**Proteins in the nuclear fraction of human A549 lung adenocarcinoma cells [1-190 of 1525]**

A549 lung adenocarcinoma cells carrying a non-targeting control siRNA were lysed with a mild detergent. Nuclei were pelleted, washed and extracted with sonication, and the soluble nuclear proteins were digested and measured by label-free mass spectrometry.

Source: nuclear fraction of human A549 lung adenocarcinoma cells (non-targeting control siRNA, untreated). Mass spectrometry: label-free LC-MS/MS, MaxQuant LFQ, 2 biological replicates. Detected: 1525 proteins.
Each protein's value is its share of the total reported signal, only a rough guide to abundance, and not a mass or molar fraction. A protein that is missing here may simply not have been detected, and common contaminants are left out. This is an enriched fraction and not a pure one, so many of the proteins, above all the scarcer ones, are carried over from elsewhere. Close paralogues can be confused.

Gene name,Description,Share (%),Known location
H2BC4/H2BC12/H2BC12L,Histone H2B type 1-C/E/F/G/I,7.3,nucleus and chromosome
KRT8/KRT84,"Keratin, type II cytoskeletal 8",7.1,cytoplasm and nucleus
ACTG1,"Actin, cytoplasmic 2",5.7,cytoplasm and cytoskeleton
KRT18/KRT35,"Keratin, type I cytoskeletal 18",5.1,nucleus and cytoplasm
H4C1,Histone H4,4.2,nucleus and chromosome
H2AC20/H2AC18,Histone H2A type 2-C,4.1,nucleus and chromosome
VIM/DES/PRPH,Vimentin,1.8,cytoplasm and cytoskeleton
H3-3A,Histone H3.3,1.8,nucleus and chromosome
KRT7,"Keratin, type II cytoskeletal 7",1.2,cytoplasm
NPM1,Nucleophosmin,1.1,nucleus and nucleolus
BAZ1A,Bromodomain adjacent to zinc finger domain protein 1A,0.96,nucleus
HNRNPA2B1,Heterogeneous nuclear ribonucleoproteins A2/B1,0.94,nucleus and nucleoplasm
HNRNPC,Heterogeneous nuclear ribonucleoproteins C1/C2,0.92,nucleus
ACTN4/ACTN3,Alpha-actinin-4,0.89,nucleus and cytoplasm
H2BC21/H2BC3/H2BC17/…,Histone H2B type 2-E,0.76,nucleus and chromosome
HNRNPA1,Heterogeneous nuclear ribonucleoprotein A1,0.71,nucleus and cytoplasm
RPLP1,Large ribosomal subunit protein P1,0.63,
RPLP2/RPLP1,Large ribosomal subunit protein P2,0.6,
HNRNPD,Heterogeneous nuclear ribonucleoprotein D0,0.58,nucleus and cytoplasm
SRSF3,Serine/arginine-rich splicing factor 3,0.55,nucleus and cytoplasm
H1-4/H1-6,Histone H1.4,0.53,nucleus and chromosome
HNRNPU,Heterogeneous nuclear ribonucleoprotein U,0.48,nucleus and chromosome
HNRNPK,Heterogeneous nuclear ribonucleoprotein K,0.47,cytoplasm and nucleus
NCL,Nucleolin,0.46,nucleus and nucleolus
SLC25A5/SLC25A31,ADP/ATP translocase 2,0.46,mitochondrion and membrane
HNRNPAB,Heterogeneous nuclear ribonucleoprotein A/B,0.44,nucleus and cytoplasm
VDAC1,Non-selective voltage-gated ion channel VDAC1,0.44,mitochondrion and cell membrane
AGR2/AGR3,Anterior gradient protein 2 homolog,0.42,secreted and endoplasmic reticulum
RPS12,Small ribosomal subunit protein eS12,0.41,cytoplasm and nucleus
NUP205,Nuclear pore complex protein Nup205,0.39,nucleus and nuclear pore complex
TPM1,Tropomyosin alpha-1 chain,0.38,cytoplasm and cytoskeleton
SRSF1,Serine/arginine-rich splicing factor 1,0.37,cytoplasm and nucleus
CALM3/CALM2/CALM1/…,Calmodulin-3,0.36,cytoplasm and cytoskeleton
SFPQ,"Splicing factor, proline- and glutamine-rich",0.35,nucleus and cytoplasm
RBM3,RNA-binding protein 3,0.35,nucleus and cytoplasm
RPSA,Small ribosomal subunit protein uS2,0.34,cell membrane and cytoplasm
SNRPD3,Small nuclear ribonucleoprotein Sm D3,0.34,cytoplasm and cytosol
RPS6,Small ribosomal subunit protein eS6,0.34,cytoplasm and nucleus
HNRNPL,Heterogeneous nuclear ribonucleoprotein L,0.34,nucleus and nucleoplasm
ANXA2/ANXA2P2,Annexin A2,0.33,secreted and extracellular space
SRSF7,Serine/arginine-rich splicing factor 7,0.32,nucleus and cytoplasm
PLEC,Plectin,0.31,cytoplasm and cytoskeleton
RPS28,Small ribosomal subunit protein eS28,0.3,cytoplasm and cytosol
LMNA,Prelamin-A/C,0.29,nucleus and nucleoplasm
SNRPF,Small nuclear ribonucleoprotein F,0.28,cytoplasm and cytosol
HNRNPA3,Heterogeneous nuclear ribonucleoprotein A3,0.28,nucleus
SRSF2,Serine/arginine-rich splicing factor 2,0.28,nucleus and nucleoplasm
COX5A,"Cytochrome c oxidase subunit 5A, mitochondrial",0.26,mitochondrion
VDAC2,Non-selective voltage-gated ion channel VDAC2,0.26,mitochondrion and membrane
HNRNPM,Heterogeneous nuclear ribonucleoprotein M,0.25,nucleus and nucleolus
HSPA8,Heat shock cognate 71 kDa protein,0.25,cytoplasm and melanosome
CBX1,Chromobox protein homolog 1,0.25,nucleus
SRSF6,Serine/arginine-rich splicing factor 6,0.25,nucleus
FUS,RNA-binding protein FUS,0.24,nucleus
COX6B1,Cytochrome c oxidase subunit 6B1,0.24,mitochondrion
RPS10/RPS10P5,Small ribosomal subunit protein eS10,0.23,cytoplasm and nucleus
HNRNPH1,Heterogeneous nuclear ribonucleoprotein H,0.23,nucleus and nucleoplasm
NONO,Non-POU domain-containing octamer-binding protein,0.23,nucleus and nucleolus
RPL18,Large ribosomal subunit protein eL18,0.22,cytoplasm and cytosol
RBMX/RBMXL2/RBMXL3,"RNA-binding motif protein, X chromosome",0.22,nucleus
RPS21,Small ribosomal subunit protein eS21,0.22,cytoplasm and cytosol
ERH,Enhancer of rudimentary homolog,0.21,nucleus
RPS9,Small ribosomal subunit protein uS4,0.21,cytoplasm and nucleus
SNRPE,Small nuclear ribonucleoprotein E,0.21,cytoplasm and cytosol
BASP1,Brain acid soluble protein 1,0.21,cell membrane and cell projection
SYNCRIP,Heterogeneous nuclear ribonucleoprotein Q,0.21,cytoplasm and microsome
RPL4,Large ribosomal subunit protein uL4,0.2,cytoplasm
RACK1,Small ribosomal subunit protein RACK1,0.2,cell membrane and cytoplasm
RPS18,Small ribosomal subunit protein uS13,0.2,cytoplasm
RPS7,Small ribosomal subunit protein eS7,0.19,cytoplasm and cytoskeleton
RPLP0/RPLP0P6,Large ribosomal subunit protein uL10,0.19,nucleus and cytoplasm
CBX5,Chromobox protein homolog 5,0.19,nucleus and chromosome
RPL30,Large ribosomal subunit protein eL30,0.18,cytoplasm
MYL6,Myosin light polypeptide 6,0.18,
RPS3A,Small ribosomal subunit protein eS1,0.18,cytoplasm and nucleus
DDX39B,Spliceosome RNA helicase DDX39B,0.18,nucleus and cytoplasm
RPS16,Small ribosomal subunit protein uS9,0.18,cytoplasm and nucleus
RPL6,Large ribosomal subunit protein eL6,0.18,cytoplasm and cytosol
RPS8,Small ribosomal subunit protein eS8,0.17,cytoplasm and membrane
EEF1A1/EEF1A1P5,Elongation factor 1-alpha 1,0.17,cytoplasm and nucleus
FLNB,Filamin-B,0.17,cytoplasm and cell cortex
H2AC6/H2AC25/H2AC4,Histone H2A type 1-C,0.17,nucleus and chromosome
RPL7,Large ribosomal subunit protein uL30,0.17,cytoplasm
RPL5,Large ribosomal subunit protein uL18,0.16,cytoplasm and nucleus
DDX5,Probable ATP-dependent RNA helicase DDX5,0.16,nucleus and nucleolus
DHX9,ATP-dependent RNA helicase A,0.16,nucleus and nucleoplasm
RPL21,Large ribosomal subunit protein eL21,0.16,cytoplasm and cytosol
RPS3,Small ribosomal subunit protein uS3,0.16,cytoplasm and nucleus
RPS23,Small ribosomal subunit protein uS12,0.15,cytoplasm and cytosol
MT-CO2,Cytochrome c oxidase subunit 2,0.15,mitochondrion
SNRPB/SNRPN,Small nuclear ribonucleoprotein-associated proteins B and B',0.15,cytoplasm and cytosol
RPS11,Small ribosomal subunit protein uS17,0.15,cytoplasm and nucleus
RPS27A/UBA52/UBB/…,Ubiquitin-ribosomal protein eS31 fusion protein,0.15,cytoplasm and nucleus
FLNA,Filamin-A,0.15,cytoplasm and cell cortex
CLTC,Clathrin heavy chain 1,0.15,cytoplasmic vesicle membrane and membrane
SNRPG/SNRPGP15,Small nuclear ribonucleoprotein G,0.15,cytoplasm and cytosol
HNRNPA0,Heterogeneous nuclear ribonucleoprotein A0,0.15,nucleus
H2AZ2/H2AZ1,Histone H2A.V,0.15,nucleus and chromosome
TRA2B,Transformer-2 protein homolog beta,0.15,nucleus
PTBP1,Polypyrimidine tract-binding protein 1,0.15,nucleus
RPL38,Large ribosomal subunit protein eL38,0.15,cytoplasm
RPL27,Large ribosomal subunit protein eL27,0.15,cytoplasm and cytosol
RPS4X,"Small ribosomal subunit protein eS4, X isoform",0.14,cytoplasm and nucleus
COX5B,"Cytochrome c oxidase subunit 5B, mitochondrial",0.14,mitochondrion
HNRNPR,Heterogeneous nuclear ribonucleoprotein R,0.14,nucleus and microsome
RPL12,Large ribosomal subunit protein uL11,0.14,cytoplasm
HNRNPDL,Heterogeneous nuclear ribonucleoprotein D-like,0.14,nucleus and cytoplasm
RPS26/RPS26P11,Small ribosomal subunit protein eS26,0.14,cytoplasm and cytosol
EIF4A1,Eukaryotic initiation factor 4A-I,0.14,cytoplasm and perinuclear region
RPL23,Large ribosomal subunit protein uL14,0.14,cytoplasm
BANF1,Barrier-to-autointegration factor,0.14,nucleus and chromosome
COX7A2,"Cytochrome c oxidase subunit 7A2, mitochondrial",0.13,mitochondrion
RPL11,Large ribosomal subunit protein uL5,0.13,nucleus and nucleolus
UQCRC1/PMPCB,"Cytochrome b-c1 complex subunit 1, mitochondrial",0.13,mitochondrion
RPL13A/RPL13AP3,Large ribosomal subunit protein uL13,0.13,cytoplasm
RPS13,Small ribosomal subunit protein uS15,0.13,cytoplasm and nucleus
RPS27L,Ribosomal protein eS27-like,0.13,
RPS24,Small ribosomal subunit protein eS24,0.13,cytoplasm and nucleus
RPL23A,Large ribosomal subunit protein uL23,0.13,cytoplasm and nucleus
RPL10/RPL10L,Large ribosomal subunit protein uL16,0.13,cytoplasm
SLC25A6,ADP/ATP translocase 3,0.13,mitochondrion and membrane
HNRNPH3,Heterogeneous nuclear ribonucleoprotein H3,0.13,nucleus
RPL28,Large ribosomal subunit protein eL28,0.13,cytoplasm
RPS2,Small ribosomal subunit protein uS5,0.13,cytoplasm and nucleus
EEF1D,Elongation factor 1-delta,0.12,nucleus
RPL15,Large ribosomal subunit protein eL15,0.12,cytoplasm
ALYREF,THO complex subunit 4,0.12,nucleus and cytoplasm
MGST3,"Glutathione S-transferase 3, mitochondrial",0.12,mitochondrion
LMNB1,Lamin-B1,0.12,nucleus
MACROH2A1,Core histone macro-H2A.1,0.12,nucleus and chromosome
TRA2A,Transformer-2 protein homolog alpha,0.12,nucleus
KRT19/KRT12/KRT222,"Keratin, type I cytoskeletal 19",0.12,
RPS25,Small ribosomal subunit protein eS25,0.12,cytoplasm
YBX1,Y-box-binding protein 1,0.12,cytoplasm and nucleus
RPL18A,Large ribosomal subunit protein eL20,0.12,cytoplasm
RPL36AL,Ribosomal protein eL42-like,0.12,cytoplasm
TAF15,TATA-binding protein-associated factor 2N,0.12,nucleus and cytoplasm
RPL14,Large ribosomal subunit protein eL14,0.12,cytoplasm
RPL24,Large ribosomal subunit protein eL24,0.12,cytoplasm
ILF2,Interleukin enhancer-binding factor 2,0.12,nucleus and nucleolus
RPS20,Small ribosomal subunit protein uS10,0.11,cytoplasm
RPL10A,Large ribosomal subunit protein uL1,0.11,cytoplasm
PABPC1/PABPC3/PABPC1L/…,Polyadenylate-binding protein 1,0.11,cytoplasm and stress granule
RPL36,Large ribosomal subunit protein eL36,0.11,cytoplasm and cytosol
GNB2,Guanine nucleotide-binding protein G(I)/G(S)/G(T) subunit beta-2,0.11,cytoplasm and perinuclear region
RPL22,Large ribosomal subunit protein eL22,0.11,cytoplasm
SUMO2/SUMO4,Small ubiquitin-related modifier 2,0.11,nucleus and pml body
RPL9,Large ribosomal subunit protein uL6,0.11,cytoplasm
LGALS1,Galectin-1,0.11,secreted and extracellular space
SPTAN1,"Spectrin alpha chain, non-erythrocytic 1",0.11,cytoplasm and cytoskeleton
RPL7A,Large ribosomal subunit protein eL8,0.11,cytoplasm
SPTBN1,"Spectrin beta chain, non-erythrocytic 1",0.11,cytoplasm and cytoskeleton
MATR3,Matrin-3,0.11,nucleus
RPL3/RPL3L,Large ribosomal subunit protein uL3,0.11,nucleus and nucleolus
CBX3,Chromobox protein homolog 3,0.11,nucleus
EIF4A3,Eukaryotic initiation factor 4A-III,0.11,nucleus and cytoplasm
MYL1/MYL3,"Myosin light chain 1/3, skeletal muscle isoform",0.1,
SNRPD1,Small nuclear ribonucleoprotein Sm D1,0.1,cytoplasm and cytosol
SNRPC,U1 small nuclear ribonucleoprotein C,0.1,nucleus
RPL31,Large ribosomal subunit protein eL31,0.1,cytoplasm
RPL8,Large ribosomal subunit protein uL2,0.1,cytoplasm
SNRPD2,Small nuclear ribonucleoprotein Sm D2,0.1,cytoplasm and cytosol
RPL32,Large ribosomal subunit protein eL32,0.099,cytoplasm
UQCRH/UQCRHL,"Cytochrome b-c1 complex subunit 6, mitochondrial",0.099,mitochondrion
FAU,Ubiquitin-like FUBI-ribosomal protein eS30 fusion protein,0.098,cytoplasm and nucleus
RPL17,Large ribosomal subunit protein uL22,0.096,cytoplasm
CORO1C/CORO6,Coronin-1C,0.096,cell membrane and cell projection
RPS19,Small ribosomal subunit protein eS19,0.094,cytoplasm and nucleus
ELAVL1/ELAVL2/ELAVL4,ELAV-like protein 1,0.094,cytoplasm and nucleus
SNRPA,U1 small nuclear ribonucleoprotein A,0.094,nucleus
RPS15A,Small ribosomal subunit protein uS8,0.094,cytoplasm and nucleus
S100A10,Protein S100-A10,0.092,
TPM4,Tropomyosin alpha-4 chain,0.092,cytoplasm and cytoskeleton
MYL12A/MYL12B/MYL9,Myosin regulatory light chain 12A,0.09,
HNRNPF,Heterogeneous nuclear ribonucleoprotein F,0.09,nucleus and nucleoplasm
SF3B3,Splicing factor 3B subunit 3,0.089,nucleus
MYH9/ACIN1/MYH7/…,Myosin-9,0.088,cytoplasm and cytoskeleton
RPL27A,Large ribosomal subunit protein uL15,0.088,cytoplasm
RPL26,Large ribosomal subunit protein uL24,0.088,cytoplasm
PRPF19,Pre-mRNA-processing factor 19,0.087,nucleus and nucleoplasm
RALY,RNA-binding protein Raly,0.087,nucleus
RPS17,Small ribosomal subunit protein eS17,0.087,cytoplasm and nucleus
UQCRC2,"Cytochrome b-c1 complex subunit 2, mitochondrial",0.086,mitochondrion
RPL34,Large ribosomal subunit protein eL34,0.086,cytoplasm and cytosol
HMGA1,High mobility group protein HMG-I/HMG-Y,0.086,nucleus and chromosome
TPM3,Tropomyosin alpha-3 chain,0.086,cytoplasm and cytoskeleton
RPL19,Large ribosomal subunit protein eL19,0.086,cytoplasm
CD44,CD44 antigen,0.085,cell membrane and cell projection
CAVIN1,Caveolae-associated protein 1,0.083,membrane and caveola
SRSF9,Serine/arginine-rich splicing factor 9,0.083,nucleus

Core histones, hnRNPs, SR splicing factors and nucleophosmin are among the most abundant proteins, as expected for nuclei. Keratins 8 and 18, cytoplasmic actin and mitochondrial proteins such as VDAC1 and ADP/ATP translocase 2 are also prominent, so the fraction carries some cytoskeletal and mitochondrial material.